# Cricetulus griseus I79_008200 – Scaffold attachment factor B1

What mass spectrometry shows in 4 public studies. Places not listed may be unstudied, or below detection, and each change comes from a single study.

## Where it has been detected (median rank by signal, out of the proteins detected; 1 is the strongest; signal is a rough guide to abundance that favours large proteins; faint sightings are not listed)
- CHO-K1GS cells; no. 790 of 4700 (1 study)
- CHO-K1 cells; no. 1200 of 4400 (3 studies, 1000 to 1600)

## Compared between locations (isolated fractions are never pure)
- small extracellular vesicles vs soluble host cell protein, late death phase [Cricetulus griseus CHO-K1 cells]: quantified only in HCP late death (n=2)